## IRE1β-TurboID proximity labelling versus cytosolic TurboID in human HMC-1.2 mast cell leukemia cells under DMSO

IRE1β (gene ERN2) is a paralogue of the ER stress sensor IRE1α and has the same kind of cytoplasmic kinase and RNase domains. HMC-1.2 mast cell leukemia cells lacking IRE1α expressed IRE1β fused at its C-terminus to the biotin ligase TurboID, or a cytosolic V5-TurboID control. Cells received DMSO for 2 h and biotin for 1 h, and biotinylated proteins were captured on streptavidin beads.

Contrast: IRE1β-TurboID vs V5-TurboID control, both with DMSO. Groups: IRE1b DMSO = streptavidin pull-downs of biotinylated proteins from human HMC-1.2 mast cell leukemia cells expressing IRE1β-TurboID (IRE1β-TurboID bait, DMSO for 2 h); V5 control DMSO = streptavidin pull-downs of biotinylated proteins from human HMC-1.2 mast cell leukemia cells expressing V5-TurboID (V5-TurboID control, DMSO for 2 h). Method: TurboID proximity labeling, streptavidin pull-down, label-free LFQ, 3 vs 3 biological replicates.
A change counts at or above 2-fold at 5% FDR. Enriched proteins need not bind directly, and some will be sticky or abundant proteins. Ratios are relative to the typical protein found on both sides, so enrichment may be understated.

Of 534 proteins tested, 97 were enriched.

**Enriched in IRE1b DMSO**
gene	factor	replicates_agreeing
RUVBL2	730x	3/3
UNC45A	46x	3/3
CACYBP	45x	3/3
VAPA	38x	3/3
TOR1AIP1	35x	3/3
LSG1	23x	3/3
TEX264	20x	3/3
TTC1	18x	3/3
SUGT1	16x	3/3
TACC1	14x	3/3
NUDC	11x	3/3
RAB3GAP2	11x	3/3
SCFD1	8.7x	3/3
ACSL5	8.7x	3/3
RRBP1	8.5x	3/3
CHORDC1	8.3x	3/3
SRPRA	7.5x	3/3
IRAG2	7.4x	3/3
SNX6	6.8x	3/3
SEC22B	6.5x	3/3
STIP1	6.4x	3/3
EMD	6.3x	3/3
RAB3GAP1	5.7x	3/3
CCT3	5.3x	3/3
ATP2A2	5.2x	3/3
TTC9C	5.2x	3/3
ARHGAP1	5x	3/3
RTN4	4.9x	3/3
RPAP3	4.8x	3/3
TMPO	4.6x	3/3
PIH1D1	4.5x	3/3
APOBR	4.2x	3/3
HSP90AB1	4.1x	3/3
SRPRB	4x	3/3
MBOAT7	3.8x	3/3
WDR44	3.8x	3/3
SNX5	3.7x	3/3
COPA	3.2x	3/3
ESYT1	3.2x	3/3
BCAP31	3.2x	3/3
PFDN2	3.1x	3/3
KTN1	3x	3/3
ENO1	2.9x	3/3
LBR	2.6x	3/3
ASMTL	2.6x	3/3
LDHA	2.4x	3/3
HSPA1B/HSPA1A	2.4x	3/3
HSPH1	2.4x	3/3
HSP90AA1	2.3x	3/3
SRP54	2.3x	3/3
LIMD1	2.3x	3/3
HSPA8	2.1x	3/3
CNDP2	2.1x	3/3
MPP1	2.1x	3/3
FBL	2.1x	3/3
SF3B3	2x	3/3
PCMT1	2x	3/3
AHSA1	2x	3/3

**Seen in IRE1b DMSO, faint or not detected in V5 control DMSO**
gene_name	replicates_detected
RUVBL1	3/3
ERN2	3/3
PTGES3	3/3
AIP	3/3
NUDCD2	3/3
ST13/ST13P4/ST13P5	3/3
PTPN1	3/3
FKBP8	3/3
CISD2	3/3
SIRT2	3/3
TTC4	3/3
TMEM209	3/3
RAB11B/RAB11A	3/3
AUP1	3/3
NDC1	3/3
OSBPL8	3/3
MACO1	3/3
USP19	3/3
ACSL3	3/3
RTN3	3/3
HSPE1	3/3
FKBP4	3/3
CDKAL1	3/3
NME2/NME2P1/NME1	3/3
DDRGK1	3/3
STX5	3/3
VAPB	3/3
SF3B5	3/3
CAPZA2	3/3
CNST	3/3
FKBP5	3/3
HSPA4	3/3
TMEM214	3/3
NBAS	3/3
ANKMY2	3/3
TOMM34	3/3
UFL1	3/3
KIT	3/3
COPE	3/3

HSP90 co-chaperones dominate the top of the list: RUVBL1 and RUVBL2 with RPAP3 of the R2TP complex, UNC45A, CACYBP, SUGT1, CHORDC1, STIP1, NUDC, PTGES3 and AIP. This pattern typically reflects chaperoning of an overexpressed kinase fusion. ER and nuclear envelope proteins such as TOR1AIP1, VAPA, emerin and RRBP1 are also enriched.